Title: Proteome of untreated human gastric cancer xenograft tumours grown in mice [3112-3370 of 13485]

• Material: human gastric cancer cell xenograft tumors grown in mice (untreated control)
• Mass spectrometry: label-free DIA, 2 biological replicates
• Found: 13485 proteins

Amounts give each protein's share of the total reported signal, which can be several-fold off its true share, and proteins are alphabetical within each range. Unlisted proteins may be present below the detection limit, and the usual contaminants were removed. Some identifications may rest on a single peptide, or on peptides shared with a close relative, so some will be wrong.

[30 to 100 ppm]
Acetyl-CoA carboxylase 1 (ACACA) from Homo sapiens; Disintegrin and metalloproteinase domain-containing protein 10 (ADAM10) from Homo sapiens; Probable inactive tRNA-specific adenosine deaminase-like protein 3 (ADAT3) from Homo sapiens; Adhesion G protein-coupled receptor E5 (ADGRE5) from Homo sapiens; Adipose-secreted signaling protein (ADISSP) from Homo sapiens; Afadin (AFDN) from Homo sapiens; Succinate-semialdehyde dehydrogenase, mitochondrial (ALDH5A1) from Homo sapiens; Protein AMBP (Ambp) from Mus musculus; AMP deaminase 1 (Ampd1) from Mus musculus; AMP deaminase 2 (AMPD2) from Homo sapiens; Anaphase-promoting complex subunit 1 (ANAPC1) from Homo sapiens; Ankyrin-1 (Ank1) from Mus musculus; MICOS complex subunit MIC27 (APOOL) from Homo sapiens; ADP-ribosylation factor 4 (Arf4) from Mus musculus; ADP-ribosylation factor GTPase-activating protein 3 (ARFGAP3) from Homo sapiens; Rho GTPase-activating protein 29 (ARHGAP29) from Homo sapiens; Armadillo repeat-containing protein 6 (ARMC6) from Homo sapiens; Armadillo repeat-containing X-linked protein 1 (ARMCX1) from Homo sapiens.
cAMP-regulated phosphoprotein 19 (ARPP19) from Homo sapiens; Acid ceramidase (Asah1) from Mus musculus; Cyclic AMP-dependent transcription factor ATF-1 (ATF1) from Homo sapiens; Ubiquitin-like modifier-activating enzyme ATG7 (ATG7) from Homo sapiens; ATP synthase F(0) complex subunit j, mitochondrial (Atp5mj) from Mus musculus; Renin receptor (ATP6AP2) from Homo sapiens; Serine/threonine-protein kinase ATR (ATR) from Homo sapiens; BPTF-associated chromatin complex component 1 (BACC1) from Homo sapiens; BLOC-1-related complex subunit 6 (BORCS6) from Homo sapiens; Nucleosome-remodeling factor subunit BPTF (BPTF) from Homo sapiens; Protein BRICK1 (BRK1) from Homo sapiens; Basigin (Bsg) from Mus musculus; TATA-binding protein-associated factor 172 (BTAF1) from Homo sapiens; Protein Njmu-R1 (C17orf75) from Homo sapiens; Uncharacterized protein C1orf226 (C1orf226) from Homo sapiens; Complement component C9 (C9) from Mus musculus; Calretinin (CALB2) from Homo sapiens; Carbonyl reductase [NADPH] 2 (Cbr2) from Mus musculus.
Coiled-coil and C2 domain-containing protein 1B (CC2D1B) from Homo sapiens; G2/mitotic-specific cyclin-B1 (CCNB1) from Homo sapiens; CD109 antigen (CD109) from Homo sapiens; H-2 class II histocompatibility antigen gamma chain (Cd74) from Mus musculus; Cell division cycle protein 23 homolog (CDC23) from Homo sapiens; Centromere-associated protein E (CENPE) from Homo sapiens; Centrosomal protein of 55 kDa (CEP55) from Homo sapiens; Charged multivesicular body protein 6 (CHMP6) from Homo sapiens; Inhibitor of nuclear factor kappa-B kinase subunit alpha (CHUK) from Homo sapiens; Mitochondrial disaggregase (CLPB) from Homo sapiens; Cytochrome c oxidase assembly factor 7 (COA7) from Homo sapiens; COP9 signalosome complex subunit 7a (COPS7A) from Homo sapiens; Quinone oxidoreductase-like protein 1 (CRYZL1) from Homo sapiens; Tyrosine-protein kinase CSK (Csk) from Mus musculus; Cytochrome P450 2J2 (CYP2J2) from Homo sapiens; Deoxycytidylate deaminase (DCTD) from Homo sapiens; Dolichyl-diphosphooligosaccharide--protein glycosyltransferase 48 kDa subunit (DDOST) from Homo sapiens; Probable ATP-dependent RNA helicase DDX56 (DDX56) from Homo sapiens.
ATP-dependent RNA helicase DHX29 (DHX29) from Homo sapiens; DnaJ homolog subfamily B member 6 (DNAJB6) from Homo sapiens; Dynamin-1-like protein (DNM1L) from Homo sapiens; Protein DOP1B (DOP1B) from Homo sapiens; Translation initiation factor eIF2B subunit beta (EIF2B2) from Homo sapiens; Endonuclease domain-containing 1 protein (ENDOD1) from Homo sapiens; Enolase-phosphatase E1 (ENOPH1) from Homo sapiens; Endoplasmic reticulum aminopeptidase 1 (Erap1) from Mus musculus; Endoplasmic reticulum-Golgi intermediate compartment protein 3 (ERGIC3) from Homo sapiens; Exosome complex component MTR3 (EXOSC6) from Homo sapiens; Coagulation factor XII (F12) from Mus musculus; Prothrombin (F2) from Mus musculus; Oxaloacetate tautomerase FAHD1, mitochondrial (FAHD1) from Homo sapiens; Protein FAM98A (FAM98A) from Homo sapiens; Fibulin-2 (Fbln2) from Mus musculus; NADPH:adrenodoxin oxidoreductase, mitochondrial (FDXR) from Homo sapiens; Peptidyl-prolyl cis-trans isomerase FKBP9 (FKBP9) from Homo sapiens; Protein farnesyltransferase/geranylgeranyltransferase type-1 subunit alpha (FNTA) from Homo sapiens.
Focadhesin (FOCAD) from Homo sapiens; Protein furry homolog-like (FRYL) from Homo sapiens; Galactose mutarotase (GALM) from Homo sapiens; Glycine amidinotransferase, mitochondrial (Gatm) from Mus musculus; Glycerol kinase (Gk) from Mus musculus; Glycolipid transfer protein (GLTP) from Homo sapiens; Guanine nucleotide-binding protein G(i) subunit alpha-3 (GNAI3) from Homo sapiens; Gephyrin (Gphn) from Mus musculus; Retinoic acid-induced protein 3 (GPRC5A) from Homo sapiens; General transcription factor 3C polypeptide 5 (GTF3C5) from Homo sapiens; Protein HGH1 homolog (HGH1) from Homo sapiens; 3-hydroxyisobutyryl-CoA hydrolase, mitochondrial (HIBCH) from Homo sapiens; High mobility group nucleosome-binding domain-containing protein 5 (HMGN5) from Homo sapiens; Heat shock protein HSP 90-alpha (Hsp90aa1) from Mus musculus; Heat shock 70 kDa protein 4L (HSPA4L) from Homo sapiens; Heat shock protein beta-1 (Hspb1) from Mus musculus; Isoamyl acetate-hydrolyzing esterase 1 homolog (IAH1) from Homo sapiens; Insulin-like growth factor 2 mRNA-binding protein 2 (IGF2BP2) from Homo sapiens.
U3 small nucleolar ribonucleoprotein protein IMP3 (IMP3) from Homo sapiens; Inhibitor of carbonic anhydrase (Inhca) from Mus musculus; Integrator complex subunit 13 (INTS13) from Homo sapiens; Integrin alpha-2 (Itga2) from Mus musculus; Inter-alpha-trypsin inhibitor heavy chain H2 (Itih2) from Mus musculus; Inter-alpha-trypsin inhibitor heavy chain H3 (Itih3) from Mus musculus; Inositol-trisphosphate 3-kinase B (ITPKB) from Homo sapiens; Influenza virus NS1A-binding protein (IVNS1ABP) from Homo sapiens; Bifunctional arginine demethylase and lysyl-hydroxylase JMJD6 (JMJD6) from Homo sapiens; KN motif and ankyrin repeat domain-containing protein 2 (KANK2) from Homo sapiens; KH domain-containing, RNA-binding, signal transduction-associated protein 3 (KHDRBS3) from Homo sapiens; Sickle tail protein homolog (KIAA1217) from Homo sapiens; Kelch-like protein 7 (KLHL7) from Homo sapiens; Delta(14)-sterol reductase LBR (Lbr) from Mus musculus; Lysophosphatidylcholine acyltransferase 1 (LPCAT1) from Homo sapiens; Lymphocyte-specific protein 1 (Lsp1) from Mus musculus; Acyl-protein thioesterase 2 (LYPLA2) from Homo sapiens; Mitotic spindle assembly checkpoint protein MAD2A (MAD2L1) from Homo sapiens.
Dual specificity mitogen-activated protein kinase kinase 4 (MAP2K4) from Homo sapiens; Mitogen-activated protein kinase kinase kinase 7 (MAP3K7) from Homo sapiens; MAP7 domain-containing protein 1 (MAP7D1) from Homo sapiens; Mitogen-activated protein kinase 8 (MAPK8) from Homo sapiens; Myoglobin (Mb) from Mus musculus; Myelin basic protein (Mbp) from Mus musculus; NADP-dependent malic enzyme (ME1) from Homo sapiens; Methionine aminopeptidase 2 (METAP2) from Homo sapiens; Mitofusin-2 (MFN2) from Homo sapiens; Melanoma inhibitory activity protein 2 (MIA2) from Homo sapiens; Calcium uptake protein 1, mitochondrial (MICU1) from Homo sapiens; Protein MIS12 homolog (MIS12) from Homo sapiens; Large ribosomal subunit protein uL11m (MRPL11) from Homo sapiens; Large ribosomal subunit protein uL13m (MRPL13) from Homo sapiens; Large ribosomal subunit protein bL19m (MRPL19) from Homo sapiens; Large ribosomal subunit protein bL21m (MRPL21) from Homo sapiens; Large ribosomal subunit protein mL63 (MRPL57) from Homo sapiens; Large ribosomal subunit protein mL62 (MRPL58) from Homo sapiens.
Small ribosomal subunit protein uS17m (MRPS17) from Homo sapiens; Small ribosomal subunit protein mS26 (MRPS26) from Homo sapiens; Small ribosomal subunit protein bS1m (MRPS28) from Homo sapiens; Small ribosomal subunit protein mS34 (MRPS34) from Homo sapiens; Small ribosomal subunit protein mS35 (MRPS35) from Homo sapiens; Small ribosomal subunit protein uS7m (MRPS7) from Homo sapiens; Protein misato homolog 1 (MSTO1) from Homo sapiens; Serine/threonine-protein kinase mTOR (MTOR) from Homo sapiens; N-alpha-acetyltransferase 50 (NAA50) from Homo sapiens; Alpha-N-acetylgalactosaminidase (Naga) from Mus musculus; NBAS subunit of NRZ tethering complex (NBAS) from Homo sapiens; Neutrophil cytosol factor 4 (Ncf4) from Mus musculus; Kinetochore protein NDC80 homolog (NDC80) from Homo sapiens; NADH dehydrogenase [ubiquinone] 1 beta subcomplex subunit 1 (NDUFB1) from Homo sapiens; NADH dehydrogenase [ubiquinone] 1 beta subcomplex subunit 8, mitochondrial (NDUFB8) from Homo sapiens; Adaptin ear-binding coat-associated protein 2 (NECAP2) from Homo sapiens; E3 ubiquitin-protein ligase NEDD4 (Nedd4) from Mus musculus; Serine/threonine-protein kinase Nek9 (NEK9) from Homo sapiens.
Ribosome quality control complex subunit NEMF (NEMF) from Homo sapiens; Neuralized-like protein 4 (NEURL4) from Homo sapiens; Deaminated glutathione amidase (NIT1) from Homo sapiens; Nucleolar complex protein 2 homolog (NOC2L) from Homo sapiens; U3 small nucleolar RNA-associated protein NOL7 (NOL7) from Homo sapiens; Neuropilin-1 (NRP1) from Homo sapiens; Histone-lysine N-methyltransferase NSD2 (NSD2) from Homo sapiens; E3 SUMO-protein ligase NSE2 (NSMCE2) from Homo sapiens; Diphosphoinositol polyphosphate phosphohydrolase 1 (NUDT3) from Homo sapiens; Nuclear pore complex protein Nup133 (NUP133) from Homo sapiens; Nucleoporin NUP35 (NUP35) from Homo sapiens; Nuclear pore complex protein Nup85 (NUP85) from Homo sapiens; tRNA N6-adenosine threonylcarbamoyltransferase (OSGEP) from Homo sapiens; Mitochondrial inner membrane protein OXA1L (OXA1L) from Homo sapiens; Ig kappa chain V-V region L6 (P01638) from Mus musculus; Ig kappa chain V-III region 50S10.1 (P03977) from Mus musculus; Procollagen C-endopeptidase enhancer 1 (PCOLCE) from Homo sapiens; PDZ and LIM domain protein 1 (Pdlim1) from Mus musculus.
Glucose 1,6-bisphosphate synthase (PGM2L1) from Homo sapiens; Peptidyl-prolyl cis-trans isomerase NIMA-interacting 4 (Pin4) from Mus musculus; Phosphatidylinositol 5-phosphate 4-kinase type-2 alpha (PIP4K2A) from Homo sapiens; Phospholipase A-2-activating protein (PLAA) from Homo sapiens; Serine/threonine-protein kinase PLK1 (PLK1) from Homo sapiens; DNA-directed RNA polymerases I and III subunit RPAC1 (POLR1C) from Homo sapiens; Protein phosphatase 1B (PPM1B) from Homo sapiens; Protein phosphatase inhibitor 2 (PPP1R2) from Homo sapiens; Serine/threonine-protein phosphatase 6 regulatory subunit 3 (PPP6R3) from Homo sapiens; Proteasome subunit beta type-10 (Psmb10) from Mus musculus; 26S proteasome non-ATPase regulatory subunit 10 (PSMD10) from Homo sapiens; Polypyrimidine tract-binding protein 3 (Ptbp3) from Mus musculus; Prostaglandin reductase 1 (Ptgr1) from Mus musculus; Prothymosin alpha (Ptma) from Mus musculus; Parathymosin (Ptms) from Mus musculus; Tyrosine-protein phosphatase non-receptor type 22 (PTPN22) from Homo sapiens; Prenylated Rab acceptor protein 1 (RABAC1) from Homo sapiens; Serine hydrolase RBBP9 (RBBP9) from Homo sapiens.
Retinol dehydrogenase 14 (RDH14) from Homo sapiens; E3 ubiquitin-protein ligase RNF123 (RNF123) from Homo sapiens; E3 ubiquitin-protein ligase BRE1A (RNF20) from Homo sapiens; E3 ubiquitin-protein ligase RNF31 (RNF31) from Homo sapiens; Inactive tyrosine-protein kinase transmembrane receptor ROR1 (ROR1) from Homo sapiens; Large ribosomal subunit protein uL3 (Rpl3) from Mus musculus; Small ribosomal subunit protein eS21 (Rps21) from Mus musculus; U3 small nucleolar RNA-interacting protein 2 (RRP9) from Homo sapiens; Remodeling and spacing factor 1 (RSF1) from Homo sapiens; Runt-related transcription factor 1 (RUNX1) from Homo sapiens; Protein S100-A13 (S100a13) from Mus musculus; Serine--tRNA ligase, cytoplasmic (Sars1) from Mus musculus; Scavenger receptor class F member 2 (SCARF2) from Homo sapiens; N-terminal kinase-like protein (SCYL1) from Homo sapiens; Syntenin-1 (SDCBP) from Homo sapiens; SEC14-like protein 2 (SEC14L2) from Homo sapiens; Methanethiol oxidase (Selenbp1) from Mus musculus; Septin-2 (Septin2) from Mus musculus.
Serine protease inhibitor A3G (Serpina3g) from Mus musculus; Signal-induced proliferation-associated 1-like protein 3 (SIPA1L3) from Homo sapiens; Solute carrier family 25 member 3 (Slc25a3) from Mus musculus; Solute carrier family 41 member 3 (SLC41A3) from Homo sapiens; SAFB-like transcription modulator (SLTM) from Homo sapiens; SWI/SNF-related matrix-associated actin-dependent regulator of chromatin subfamily E member 1 (SMARCE1) from Homo sapiens; Sphingomyelin phosphodiesterase 4 (SMPD4) from Homo sapiens; Histone-lysine N-methyltransferase SMYD3 (SMYD3) from Homo sapiens; Synaptosomal-associated protein 23 (SNAP23) from Homo sapiens; Staphylococcal nuclease domain-containing protein 1 (Snd1) from Mus musculus; Sorting nexin-2 (SNX2) from Homo sapiens; Cytospin-B (SPECC1) from Homo sapiens; Sphingosine kinase 1 (SPHK1) from Homo sapiens; S1 RNA-binding domain-containing protein 1 (SRBD1) from Homo sapiens; Proto-oncogene tyrosine-protein kinase Src (SRC) from Homo sapiens; Sarcalumenin (Srl) from Mus musculus; Translocon-associated protein subunit delta (Ssr4) from Mus musculus; Signal transducing adapter molecule 2 (STAM2) from Homo sapiens.
Stromal interaction molecule 1 (STIM1) from Homo sapiens; Serine/threonine-protein kinase 10 (STK10) from Homo sapiens; Activated RNA polymerase II transcriptional coactivator p15 (Sub1) from Mus musculus; Symplekin (SYMPK) from Homo sapiens; Synaptojanin-1 (SYNJ1) from Homo sapiens; Synaptojanin-2 (SYNJ2) from Homo sapiens; Transforming acidic coiled-coil-containing protein 1 (TACC1) from Homo sapiens; Transforming acidic coiled-coil-containing protein 3 (TACC3) from Homo sapiens; Deoxyribonuclease TATDN1 (TATDN1) from Homo sapiens; Transducin beta-like protein 2 (TBL2) from Homo sapiens; Thrombospondin-1 (Thbs1) from Mus musculus; Thimet oligopeptidase (Thop1) from Mus musculus; Rho guanine nucleotide exchange factor TIAM1 (TIAM1) from Homo sapiens; Mitochondrial import inner membrane translocase subunit Tim29 (TIMM29) from Homo sapiens; Mitochondrial import inner membrane translocase subunit Tim9 (TIMM9) from Homo sapiens; Tight junction-associated protein 1 (TJAP1) from Homo sapiens; Toll-like receptor 13 (Tlr13) from Mus musculus; Protein TMED8 (TMED8) from Homo sapiens.
Porimin (TMEM123) from Homo sapiens; Transmembrane protein 43 (Tmem43) from Mus musculus; Transmembrane protein 70, mitochondrial (TMEM70) from Homo sapiens; Torsin-1A-interacting protein 2 (TOR1AIP2) from Homo sapiens; CCA tRNA nucleotidyltransferase 1, mitochondrial (TRNT1) from Homo sapiens; TSC22 domain family protein 1 (TSC22D1) from Homo sapiens; Terminal uridylyltransferase 7 (TUT7) from Homo sapiens; Ubiquitin-like modifier-activating enzyme 5 (UBA5) from Homo sapiens; UBX domain-containing protein 6 (UBXN6) from Homo sapiens; Cytochrome b-c1 complex subunit 2, mitochondrial (Uqcrc2) from Mus musculus; Ubiquitin carboxyl-terminal hydrolase 15 (USP15) from Homo sapiens; Vesicle-associated membrane protein-associated protein A (Vapa) from Mus musculus; Non-selective voltage-gated ion channel VDAC1 (Vdac1) from Mus musculus; Vacuolar ATPase assembly integral membrane protein VMA21 (VMA21) from Homo sapiens; Vacuolar ATPase assembly protein VMA22 (VMA22) from Homo sapiens; Intermembrane lipid transfer protein VPS13C (VPS13C) from Homo sapiens; von Willebrand factor A domain-containing protein 5A (VWA5A) from Homo sapiens; Actin-binding protein WASF2 (Wasf2) from Mus musculus.
WASH complex subunit 1 (Washc1) from Mus musculus; WASH complex subunit 3 (WASHC3) from Homo sapiens; Pre-mRNA-splicing regulator WTAP (WTAP) from Homo sapiens; YTH domain-containing family protein 2 (YTHDF2) from Homo sapiens; AN1-type zinc finger protein 1 (ZFAND1) from Homo sapiens; Zinc finger protein-like 1 (ZFPL1) from Homo sapiens; DBIRD complex subunit ZNF326 (ZNF326) from Homo sapiens.